**Rattus norvegicus Cnot9 (CCR4-NOT transcription complex subunit 9)**

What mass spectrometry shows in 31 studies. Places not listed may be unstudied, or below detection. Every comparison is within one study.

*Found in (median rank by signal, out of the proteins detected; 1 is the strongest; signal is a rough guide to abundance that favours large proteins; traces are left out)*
* INS-1E cells | rank 1700 of 10000 (1 study)
* heart primordium | rank 1500 of 7200 (1 study)
* INS-1 832/13 cells | rank 1000 of 3200 (1 study)
* spermatids | rank 1400 of 4200 (1 study)
* Sertoli cells | rank 1400 of 4400 (1 study)
* spermatocytes | rank 1400 of 4300 (1 study)
* neurointermediate lobe of pituitary | rank 1900 of 7400 (2 studies, 1600 to 2100)
* primitive heart tube | rank 1900 of 7100 (1 study)
* PC12 cells | rank 1500 of 3700 (2 studies, 1300 to 1700)
* oligodendrocyte precursor cells | rank 1400 of 3400 (1 study)
* RCS cells | rank 1500 of 3400 (1 study)
* astrocytes | rank 1600 of 3700 (1 study)
* INS-1 cells | rank 2100 of 4600 (1 study)
* cortical neurons | rank 2400 of 4700 (1 study)
* prostate | rank 2200 of 3900 (1 study)
* spinal cord | rank 2900 of 6000 (2 studies, 2800 to 3000)
* lateral septum | rank 2400 of 3800 (1 study)
* cerebral cortex | rank 2600 of 3900 (1 study)
* NR8383 cells | rank 3300 of 6000 (1 study)
* cardiomyocytes | rank 2800 of 4000 (1 study)
* brain | rank 3600 of 5800 (2 studies, 2000 to 5200)
* cultured neuronal cells | rank 3800 of 6300 (1 study)
* kidney | rank 4200 of 7600 (2 studies, 3100 to 5200)
* testis | rank 3800 of 5600 (1 study)
* hippocampus | rank 4200 of 6800 (4 studies, 3000 to 4600)
* heart | rank 4100 of 6500 (2 studies, 3700 to 4500)

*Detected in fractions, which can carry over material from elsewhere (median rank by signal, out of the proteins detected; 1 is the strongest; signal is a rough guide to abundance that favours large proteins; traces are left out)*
* INS-1E cells, membranes | rank 1100 of 9300 (1 study)
* INS-1E cells, nucleus | rank 1800 of 9300 (1 study)

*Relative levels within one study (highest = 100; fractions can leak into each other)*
* fractions of INS-1E cells: membranes 100, nucleus 64, whole 62, cytoplasm 27

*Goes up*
* ATG5 knockout vs wild type [rat PC12 cells (total cell lysate)]: 3.8x (n=3)

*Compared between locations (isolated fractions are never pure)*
* cytoplasm vs total lysate [Rattus norvegicus INS-1E cells]: 2.7x lower (n=3)